## Sdr42e1 Short-chain dehydrogenase/reductase family 42E member 1, Mus musculus

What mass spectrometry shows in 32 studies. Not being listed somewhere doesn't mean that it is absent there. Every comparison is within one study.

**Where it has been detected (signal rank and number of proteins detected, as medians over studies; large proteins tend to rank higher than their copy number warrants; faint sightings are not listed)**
  hepatocytes: no. 2600 of 7100 (2 studies, 2300 to 2800)
  liver: no. 3500 of 6200 (26 studies, middle half 2900 to 3800)
  kidney: no. 7100 of 11000 (1 study)

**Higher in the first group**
  NPLC0393 vs no NPLC0393, both with CCl4, in liver of male C57BL/6 mice: 1.5-fold (n=3)
  high-fat diet vs normal chow diet, in liver of adult male C57BL/6J mice: 1.9-fold (n=2)
  lanifibranor (30 mg/kg, 21 days) vs vehicle, in liver of female Lal-/- (lysosomal acid lipase-deficient) mice: 1.7-fold (n=4)
  high-fat diet vs low-fat diet, in liver of mice: 1.7-fold (n=5)
  Neisseria OMVs (50 µg/mL, 24 h) vs PBS, in mouse macrophages in culture: 5.9-fold (n=3)
  24 h 2D culture of primary hepatocytes vs whole liver, in primary hepatocytes isolated from liver of adult male C57BL/6NTac mice and 2D-cultured vs liver of adult male C57BL/6NTac mice: quantified only in Cultured 24 h (n=8)

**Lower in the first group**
  CCl4 vs olive oil control, in liver of male C57BL/6 mice: 1.6-fold (n=3)
  hepatocyte Tsc1 knockout vs wild type, in livers of adult female mice after 24 h fasting: 1.3-fold (n=4)
  hepatocyte Tsc1 knockout with RagA GTP vs wild type, in livers of adult female mice after 24 h fasting: 1.9-fold (n=4)
  liver-specific Lonp1 knockout vs wild type, in liver of mice: 3-fold (n=3)
  hepatocyte-specific Atg7 knockout vs control, in cytoplasmic fraction of livers from 3-month-old C57BL/6 mice: 3.1-fold